Macaca fascicularis GNAQ G protein subunit alpha q [A0A7N9CXL2]

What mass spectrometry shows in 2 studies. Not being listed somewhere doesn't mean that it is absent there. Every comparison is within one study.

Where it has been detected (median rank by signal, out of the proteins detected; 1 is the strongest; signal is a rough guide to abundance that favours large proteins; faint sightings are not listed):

* spinal cord [rank 370 of 5200 (1 study)]
* cerebral cortex [rank 560 of 5300 (1 study)]

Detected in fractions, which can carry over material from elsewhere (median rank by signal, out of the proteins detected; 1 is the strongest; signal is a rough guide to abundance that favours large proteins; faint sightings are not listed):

* cerebral cortex, synaptosomes [rank 750 of 7900 (1 study)]